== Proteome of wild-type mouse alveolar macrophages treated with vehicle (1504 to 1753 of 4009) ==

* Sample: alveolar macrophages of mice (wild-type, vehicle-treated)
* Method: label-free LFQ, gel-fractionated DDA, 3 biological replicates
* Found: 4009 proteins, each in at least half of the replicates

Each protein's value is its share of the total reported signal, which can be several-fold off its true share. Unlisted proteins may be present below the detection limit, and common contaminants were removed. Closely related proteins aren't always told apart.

Vam6/Vps39-like protein (Vps39) [Q8R5L3]: 45 ppm; Leucine-rich repeat-containing protein 47 (Lrrc47) [Q505F5]: 45 ppm; Branched-chain-amino-acid aminotransferase, mitochondrial (Bcat2) [O35855]: 45 ppm; WD repeat-containing protein 7 (Wdr7) [Q920I9]: 45 ppm; Apoptotic chromatin condensation inducer in the nucleus (Acin1) [Q9JIX8]: 45 ppm; Cleavage and polyadenylation specificity factor subunit 1 (Cpsf1) [Q9EPU4]: 45 ppm; Protein unc-119 homolog A (Unc119) [Q9Z2R6]: 45 ppm; RNA-binding protein 14 (Rbm14) [Q8C2Q3]: 45 ppm; Catenin alpha-1 (Ctnna1) [P26231]: 45 ppm; NADH dehydrogenase [ubiquinone] 1 beta subcomplex subunit 8, mitochondrial (Ndufb8) [Q9D6J5]: 45 ppm; Histone H1.0 (H1-0) [P10922]: 45 ppm; Brefeldin A-inhibited guanine nucleotide-exchange protein 2 (Arfgef2) [A2A5R2]: 44 ppm; Splicing factor 1 (Sf1) [Q64213]: 44 ppm; Heat shock 70 kDa protein 1A (Hspa1a/Hspa1b) [Q61696]: 44 ppm; 3-ketoacyl-CoA thiolase B, peroxisomal (Acaa1b) [Q8VCH0]: 44 ppm; Ig gamma-1 chain C region secreted form (Ighg1) [P01868]: 44 ppm; Ribosyldihydronicotinamide dehydrogenase [quinone] (Nqo2) [Q9JI75]: 44 ppm; Tubulin beta-6 chain (Tubb6) [Q922F4]: 44 ppm; Heterogeneous nuclear ribonucleoprotein H2 (Hnrnph2) [P70333]: 44 ppm; Presequence protease, mitochondrial (Pitrm1) [Q8K411]: 44 ppm; Ankyrin repeat domain-containing protein SOWAHC (Sowahc) [Q8C0J6]: 44 ppm; Protein transport protein Sec23A (Sec23a) [Q01405]: 43 ppm; Ras-related GTP-binding protein A (Rraga) [Q80X95]: 43 ppm; Ras-related protein Rab-7L1 (Rab29) [Q91YQ1]: 43 ppm; AP-3 complex subunit mu-1 (Ap3m1) [Q9JKC8]: 43 ppm; Ubiquitin-like-conjugating enzyme ATG3 (Atg3) [Q9CPX6]: 43 ppm; Vinculin (Vcl) [Q64727]: 43 ppm; Chromobox protein homolog 1 (Cbx1) [P83917]: 43 ppm.
Transmembrane protein 256 (Tmem256) [Q5F285]: 43 ppm; Dynactin subunit 4 (Dctn4) [Q8CBY8]: 43 ppm; NADH dehydrogenase [ubiquinone] iron-sulfur protein 4, mitochondrial (Ndufs4) [Q9CXZ1]: 43 ppm; U8 snoRNA-decapping enzyme (Nudt16) [Q6P3D0]: 43 ppm; Guanine nucleotide-binding protein G(I)/G(S)/G(T) subunit beta-2 (Gnb2) [P62880]: 43 ppm; Ribosomal protein S6 kinase alpha-1 (Rps6ka1) [P18653]: 43 ppm; Actin-related protein 2/3 complex subunit 5-like protein (Arpc5l) [Q9D898]: 43 ppm; Filamin-C (Flnc) [Q8VHX6]: 43 ppm; B-cell receptor-associated protein 29 (Bcap29) [Q61334]: 43 ppm; Host cell factor 1 (Hcfc1) [Q61191]: 43 ppm; Adipocyte plasma membrane-associated protein (Apmap) [Q9D7N9]: 43 ppm; Enoyl-CoA delta isomerase 2 (Eci2) [Q9WUR2]: 43 ppm; Protein DOP1B (Dop1b) [Q3UHQ6]: 43 ppm; Calcium-regulated heat stable protein 1 (Carhsp1) [Q9CR86]: 43 ppm; Ras-related protein R-Ras2 (Rras2) [P62071]: 43 ppm; WD40 repeat-containing protein SMU1 (Smu1) [Q3UKJ7]: 42 ppm; Derlin-1 (Derl1) [Q99J56]: 42 ppm; Actin-like protein 6A (Actl6a) [Q9Z2N8]: 42 ppm; Endoplasmic reticulum transmembrane helix translocase (Atp13a1) [Q9EPE9]: 42 ppm; Membrane-associated progesterone receptor component 2 (Pgrmc2) [Q80UU9]: 42 ppm; Echinoderm microtubule-associated protein-like 2 (Eml2) [Q7TNG5]: 42 ppm; Charged multivesicular body protein 2a (Chmp2a) [Q9DB34]: 42 ppm; Interleukin enhancer-binding factor 3 (Ilf3) [Q9Z1X4]: 42 ppm; Nucleoside diphosphate kinase 3 (Nme3) [Q9WV85]: 42 ppm; Plexin-A1 (Plxna1) [P70206]: 42 ppm; AP-1 complex subunit sigma-2 (Ap1s2) [Q9DB50]: 42 ppm; WD repeat-containing protein 81 (Wdr81) [Q5ND34]: 42 ppm; Transmembrane 9 superfamily member 4 (Tm9sf4) [Q8BH24]: 42 ppm.
Cyclin-G-associated kinase (Gak) [Q99KY4]: 42 ppm; Latexin (Lxn) [P70202]: 42 ppm; Emerin (Emd) [O08579]: 42 ppm; Protein PBDC1 (Pbdc1) [Q9D0B6]: 42 ppm; Complement C4-B (C4b) [P01029]: 42 ppm; X-ray repair cross-complementing protein 5 (Xrcc5) [P27641]: 42 ppm; Phospholipase DDHD1 (Ddhd1) [Q80YA3]: 42 ppm; NADH dehydrogenase [ubiquinone] 1 subunit C2 (Ndufc2) [Q9CQ54]: 42 ppm; N-acetylgalactosamine kinase (Galk2) [Q68FH4]: 41 ppm; Endoplasmic reticulum-Golgi intermediate compartment protein 1 (Ergic1) [Q9DC16]: 41 ppm; Ras-related protein Ral-A (Rala) [P63321]: 41 ppm; Ceruloplasmin (Cp) [Q61147]: 41 ppm; Zinc finger FYVE domain-containing protein 26 (Zfyve26) [Q5DU37]: 41 ppm; Cysteine--tRNA ligase, cytoplasmic (Cars1) [Q9ER72]: 41 ppm; Adenylosuccinate synthetase isozyme 2 (Adss2) [P46664]: 41 ppm; Tax1-binding protein 3 (Tax1bp3) [Q9DBG9]: 41 ppm; Acyl-coenzyme A thioesterase 1 (Acot1) [O55137]: 41 ppm; Microtubule-associated protein 1S (Map1s) [Q8C052]: 41 ppm; GRB2-related adaptor protein 2 (Grap2) [O89100]: 41 ppm; Serine beta-lactamase-like protein LACTB, mitochondrial (Lactb) [Q9EP89]: 41 ppm; Large ribosomal subunit protein eL42 (Rpl36a) [P83882]: 41 ppm; Serine/threonine-protein phosphatase 6 regulatory subunit 1 (Ppp6r1) [Q7TSI3]: 41 ppm; Calcineurin subunit B type 1 (Ppp3r1) [Q63810]: 41 ppm; G-protein-signaling modulator 3 (Gpsm3) [Q3U1Z5]: 41 ppm; ER membrane protein complex subunit 2 (Emc2) [Q9CRD2]: 40 ppm; Isocitrate dehydrogenase [NAD] subunit gamma 1, mitochondrial (Idh3g) [P70404]: 40 ppm; X-ray repair cross-complementing protein 6 (Xrcc6) [P23475]: 40 ppm; Pleckstrin homology domain-containing family O member 2 (Plekho2) [Q8K124]: 40 ppm.
Transferrin receptor protein 1 (Tfrc) [Q62351]: 40 ppm; Haptoglobin (Hp) [Q61646]: 40 ppm; Bleomycin hydrolase (Blmh) [Q8R016]: 40 ppm; Protein FAM107B (Fam107b) [Q3TGF2]: 40 ppm; Antigen peptide transporter 2 (Tap2) [P36371]: 40 ppm; DnaJ homolog subfamily C member 8 (Dnajc8) [Q6NZB0]: 40 ppm; Glutamine--fructose-6-phosphate aminotransferase [isomerizing] 1 (Gfpt1) [P47856]: 40 ppm; Kinesin light chain 1 (Klc1) [O88447]: 40 ppm; Docking protein 3 (Dok3) [Q9QZK7]: 40 ppm; THO complex subunit 4 (Alyref/Alyref2) [O08583]: 40 ppm; Vesicle-associated membrane protein 3 (Vamp3) [P63024]: 40 ppm; Phosphatidylinositol-binding clathrin assembly protein (Picalm) [Q7M6Y3]: 40 ppm; Sialic acid-binding Ig-like lectin 5 (Siglec5) [Q920G3]: 40 ppm; Lanosterol 14-alpha demethylase (Cyp51a1) [Q8K0C4]: 40 ppm; Cleavage and polyadenylation specificity factor subunit 6 (Cpsf6) [Q6NVF9]: 40 ppm; Cytochrome P450 4F3 (Cyp4f3) [Q99N16]: 39 ppm; COMM domain-containing protein 1 (Commd1) [Q8K4M5]: 39 ppm; Prostaglandin reductase 1 (Ptgr1) [Q91YR9]: 39 ppm; Diphosphomevalonate decarboxylase (Mvd) [Q99JF5]: 39 ppm; Integrin alpha-5 (Itga5) [P11688]: 39 ppm; Endoplasmic reticulum membrane protein complex subunit 7 (Emc7) [Q9EP72]: 39 ppm; Glycerol-3-phosphate dehydrogenase 1-like protein (Gpd1l) [Q3ULJ0]: 39 ppm; U1 small nuclear ribonucleoprotein 70 kDa (Snrnp70) [Q62376]: 39 ppm; Gamma-parvin (Parvg) [Q9ERD8]: 39 ppm; Cytosolic purine 5'-nucleotidase (Nt5c2) [Q3V1L4]: 39 ppm; Transmembrane emp24 domain-containing protein 5 (Tmed5) [Q9CXE7]: 39 ppm; Large proline-rich protein BAG6 (Bag6) [Q9Z1R2]: 39 ppm; Glycerol-3-phosphate dehydrogenase [NAD(+)], cytoplasmic (Gpd1) [P13707]: 39 ppm.
Beta-centractin (Actr1b) [Q8R5C5]: 39 ppm; C-terminal-binding protein 1 (Ctbp1) [O88712]: 39 ppm; Stromal membrane-associated protein 2 (Smap2) [Q7TN29]: 39 ppm; Di-N-acetylchitobiase (Ctbs) [Q8R242]: 39 ppm; RNA cytosine C(5)-methyltransferase NSUN2 (Nsun2) [Q1HFZ0]: 39 ppm; GEM-interacting protein (Gmip) [Q6PGG2]: 39 ppm; Glutathione S-transferase kappa 1 (Gstk1) [Q9DCM2]: 39 ppm; SH2/SH3 adapter protein Nck1 (Nck1) [Q99M51]: 39 ppm; Magnesium-dependent phosphatase 1 (Mdp1) [Q9D967]: 38 ppm; CKLF-like MARVEL transmembrane domain-containing protein 6 (Cmtm6) [Q9CZ69]: 38 ppm; Rho-associated protein kinase 1 (Rock1) [P70335]: 38 ppm; DNA replication licensing factor MCM4 (Mcm4) [P49717]: 38 ppm; Syntaxin-4 (Stx4) [P70452]: 38 ppm; Gasdermin-D (Gsdmd) [Q9D8T2]: 38 ppm; COMM domain-containing protein 5 (Commd5) [Q8R395]: 38 ppm; Methylcrotonoyl-CoA carboxylase beta chain, mitochondrial (Mccc2) [Q3ULD5]: 38 ppm; RNA-binding protein FXR1 (Fxr1) [Q61584]: 38 ppm; Stomatin-like protein 2, mitochondrial (Stoml2) [Q99JB2]: 38 ppm; 5'-AMP-activated protein kinase subunit gamma-1 (Prkag1) [O54950]: 38 ppm; Bifunctional polynucleotide phosphatase/kinase (Pnkp) [Q9JLV6]: 38 ppm; Protein spinster homolog 1 (Spns1) [Q8R0G7]: 38 ppm; Mitochondrial import inner membrane translocase subunit TIM50 (Timm50) [Q9D880]: 38 ppm; Cytosolic 5'-nucleotidase 3A (Nt5c3a) [Q9D020]: 38 ppm; Serine/threonine-protein kinase 24 (Stk24) [Q99KH8]: 37 ppm; Protein transport protein Sec24A (Sec24a) [Q3U2P1]: 37 ppm; Serine/threonine-protein phosphatase 2A 55 kDa regulatory subunit B alpha isoform (Ppp2r2a) [Q6P1F6]: 37 ppm; Syntaxin-8 (Stx8) [O88983]: 37 ppm; Integrin alpha-M (Itgam) [P05555]: 37 ppm.
U6 snRNA-associated Sm-like protein LSm4 (Lsm4) [Q9QXA5]: 37 ppm; Poly [ADP-ribose] polymerase 1 (Parp1) [P11103]: 37 ppm; Prefoldin subunit 1 (Pfdn1) [Q9CWM4]: 37 ppm; Inhibitor of nuclear factor kappa-B kinase subunit beta (Ikbkb) [O88351]: 37 ppm; Vacuolar protein sorting-associated protein 41 homolog (Vps41) [Q5KU39]: 37 ppm; Sterol-4-alpha-carboxylate 3-dehydrogenase, decarboxylating (Nsdhl) [Q9R1J0]: 37 ppm; Synaptosomal-associated protein 29 (Snap29) [Q9ERB0]: 37 ppm; Aminoacylase-1 (Acy1) [Q99JW2]: 37 ppm; NHP2-like protein 1 (Snu13) [Q9D0T1]: 37 ppm; 1-phosphatidylinositol 4,5-bisphosphate phosphodiesterase beta-3 (Plcb3) [P51432]: 37 ppm; Glutaredoxin-1 (Glrx) [Q9QUH0]: 37 ppm; Phospholipid scramblase 1 (Plscr1) [Q9JJ00]: 37 ppm; Death-associated protein kinase 1 (Dapk1) [Q80YE7]: 37 ppm; Methionine adenosyltransferase 2 subunit beta (Mat2b) [Q99LB6]: 37 ppm; Histone deacetylase 1 (Hdac1) [O09106]: 37 ppm; Prostaglandin E synthase 3 (Ptges3) [Q9R0Q7]: 37 ppm; AP-1 complex subunit sigma-1A (Ap1s1) [P61967]: 37 ppm; Terminal uridylyltransferase 7 (Tut7) [Q5BLK4]: 37 ppm; Gamma-soluble NSF attachment protein (Napg) [Q9CWZ7]: 37 ppm; Protein unc-45 homolog A (Unc45a) [Q99KD5]: 36 ppm; ATP-dependent RNA helicase DDX39A (Ddx39a) [Q8VDW0]: 36 ppm; Actin-binding protein WASF2 (Wasf2) [Q8BH43]: 36 ppm; Protein EFR3 homolog A (Efr3a) [Q8BG67]: 36 ppm; Protein unc-93 homolog B1 (Unc93b1) [Q8VCW4]: 36 ppm; Multidrug resistance-associated protein 1 (Abcc1) [O35379]: 36 ppm; Unconventional myosin-VI (Myo6) [Q64331]: 36 ppm; Exocyst complex component 7 (Exoc7) [O35250]: 36 ppm; Leucine-rich repeat-containing protein 57 (Lrrc57) [Q9D1G5]: 36 ppm.
GDP-L-fucose synthase (Gfus) [P23591]: 36 ppm; Peroxiredoxin-like 2A (Prxl2a) [Q9CYH2]: 36 ppm; DNA repair protein RAD50 (Rad50) [P70388]: 36 ppm; High mobility group protein HMG-I/HMG-Y (Hmga1) [P17095]: 36 ppm; NADH dehydrogenase [ubiquinone] iron-sulfur protein 7, mitochondrial (Ndufs7) [Q9DC70]: 36 ppm; Peptidyl-prolyl cis-trans isomerase H (Ppih) [Q9D868]: 36 ppm; Protein S100-A4 (S100a4) [P07091]: 36 ppm; Mediator of RNA polymerase II transcription subunit 30 (Med30) [Q9CQI9]: 36 ppm; Hydroxymethylglutaryl-CoA synthase, cytoplasmic (Hmgcs1) [Q8JZK9]: 36 ppm; Protein LZIC (Lzic) [Q8K3C3]: 36 ppm; Nuclear cap-binding protein subunit 1 (Ncbp1) [Q3UYV9]: 36 ppm; GTP:AMP phosphotransferase AK3, mitochondrial (Ak3) [Q9WTP7]: 36 ppm; Dedicator of cytokinesis protein 7 (Dock7) [Q8R1A4]: 35 ppm; Dual specificity mitogen-activated protein kinase kinase 2 (Map2k2) [Q63932]: 35 ppm; Brain acid soluble protein 1 (Basp1) [Q91XV3]: 35 ppm; RNA-binding protein EWS (Ewsr1) [Q61545]: 35 ppm; Membrane-bound acylglycerophosphatidylinositol O-acyltransferase MBOAT7 (Mboat7) [Q8CHK3]: 35 ppm; SEC23-interacting protein (Sec23ip) [Q6NZC7]: 35 ppm; GPI inositol-deacylase (Pgap1) [Q3UUQ7]: 35 ppm; Vesicle-associated membrane protein-associated protein B (Vapb) [Q9QY76]: 35 ppm; Proteasome activator complex subunit 3 (Psme3) [P61290]: 35 ppm; RNA helicase aquarius (Aqr) [Q8CFQ3]: 35 ppm; Ribosomal protein S6 kinase alpha-4 (Rps6ka4) [Q9Z2B9]: 35 ppm; Transcription elongation factor A protein 1 (Tcea1) [P10711]: 35 ppm; Tyrosine-protein phosphatase non-receptor type 23 (Ptpn23) [Q6PB44]: 35 ppm; CAAX prenyl protease 1 homolog (Zmpste24) [Q80W54]: 35 ppm; Signal peptidase complex catalytic subunit SEC11C (Sec11c) [Q9D8V7]: 35 ppm; Deoxynucleoside triphosphate triphosphohydrolase SAMHD1 (Samhd1) [Q60710]: 35 ppm.
Asparagine synthetase [glutamine-hydrolyzing] (Asns) [Q61024]: 35 ppm; Cleavage stimulation factor subunit 3 (Cstf3) [Q99LI7]: 35 ppm; Protein XRP2 (Rp2) [Q9EPK2]: 35 ppm; Pre-mRNA-processing factor 40 homolog A (Prpf40a) [Q9R1C7]: 35 ppm; Histone-binding protein RBBP7 (Rbbp7) [Q60973]: 35 ppm; Protein DEK (Dek) [Q7TNV0]: 35 ppm; 2-oxoisovalerate dehydrogenase subunit alpha, mitochondrial (Bckdha) [P50136]: 35 ppm; DnaJ homolog subfamily C member 10 (Dnajc10) [Q9DC23]: 35 ppm; SH3 domain-containing kinase-binding protein 1 (Sh3kbp1) [Q8R550]: 35 ppm; Antiviral innate immune response receptor RIG-I (Rigi) [Q6Q899]: 35 ppm; Ribonuclease P protein subunit p30 (Rpp30) [O88796]: 35 ppm; Dedicator of cytokinesis protein 1 (Dock1) [Q8BUR4]: 35 ppm; Protein phosphatase 1G (Ppm1g) [Q61074]: 35 ppm; Cysteine desulfurase (Nfs1) [Q9Z1J3]: 35 ppm; Zinc-regulated GTPase metalloprotein activator 1 (Zng1) [Q8VEH6]: 35 ppm; Structural maintenance of chromosomes flexible hinge domain-containing protein 1 (Smchd1) [Q6P5D8]: 35 ppm; Protein sel-1 homolog 1 (Sel1l) [Q9Z2G6]: 34 ppm; Mitochondrial pyruvate carrier 1 (Mpc1) [P63030]: 34 ppm; Glutamate--cysteine ligase catalytic subunit (Gclc) [P97494]: 34 ppm; Malignant T-cell-amplified sequence 1 (Mcts1) [Q9DB27]: 34 ppm; ATP-dependent zinc metalloprotease YME1L1 (Yme1l1) [O88967]: 34 ppm; Tubulin-folding cofactor B (Tbcb) [Q9D1E6]: 34 ppm; Disintegrin and metalloproteinase domain-containing protein 17 (Adam17) [Q9Z0F8]: 34 ppm; Prefoldin subunit 3 (Vbp1) [P61759]: 34 ppm; Serine/threonine-protein phosphatase 6 catalytic subunit (Ppp6c) [Q9CQR6]: 34 ppm; ATP synthase F(0) complex subunit k, mitochondrial (Atp5mk) [Q78IK2]: 34 ppm; Transcription factor BTF3 homolog 4 (Btf3l4) [Q9CQH7]: 34 ppm; Telomerase protein component 1 (Tep1) [P97499]: 34 ppm.
5'-3' exoribonuclease 2 (Xrn2) [Q9DBR1]: 34 ppm; Phosphatidylinositol 5-phosphate 4-kinase type-2 alpha (Pip4k2a) [O70172]: 34 ppm; Uridine 5'-monophosphate synthase (Umps) [P13439]: 34 ppm; F-box only protein 22 (Fbxo22) [Q78JE5]: 34 ppm; Cyclic GMP-AMP phosphodiesterase SMPDL3A (Smpdl3a) [P70158]: 34 ppm; Methylmalonyl-CoA mutase, mitochondrial (Mmut) [P16332]: 34 ppm; Ubiquitin-fold modifier-conjugating enzyme 1 (Ufc1) [Q9CR09]: 34 ppm; ADP-ribosylhydrolase ARH3 (Adprs) [Q8CG72]: 34 ppm; Raftlin (Rftn1) [Q6A0D4]: 34 ppm; Mannose-1-phosphate guanylyltransferase regulatory subunit alpha (Gmppa) [Q922H4]: 34 ppm; Transportin-3 (Tnpo3) [Q6P2B1]: 34 ppm; DENN domain-containing protein 10 (Dennd10) [Q9D8N2]: 34 ppm; Carboxypeptidase Q (Cpq) [Q9WVJ3]: 34 ppm; Clathrin interactor 1 (Clint1) [Q99KN9]: 34 ppm; Dr1-associated corepressor (Drap1) [Q9D6N5]: 34 ppm; NADH-cytochrome b5 reductase 1 (Cyb5r1) [Q9DB73]: 34 ppm; Peptidyl-prolyl cis-trans isomerase FKBP5 (Fkbp5) [Q64378]: 34 ppm; UDP-glucose 4-epimerase (Gale) [Q8R059]: 33 ppm; Sorbitol dehydrogenase (Sord) [Q64442]: 33 ppm; Aminoacyl tRNA synthase complex-interacting multifunctional protein 2 (Aimp2) [Q8R010]: 33 ppm; Glutamyl aminopeptidase (Enpep) [P16406]: 33 ppm; Sister chromatid cohesion protein PDS5 homolog A (Pds5a) [Q6A026]: 33 ppm; CCA tRNA nucleotidyltransferase 1, mitochondrial (Trnt1) [Q8K1J6]: 33 ppm; Carboxymethylenebutenolidase homolog (Cmbl) [Q8R1G2]: 33 ppm; Guanine nucleotide-exchange factor SEC12 (Preb) [Q9WUQ2]: 33 ppm; ATP synthase F(0) complex subunit 8 (Mtatp8) [P03930]: 33 ppm.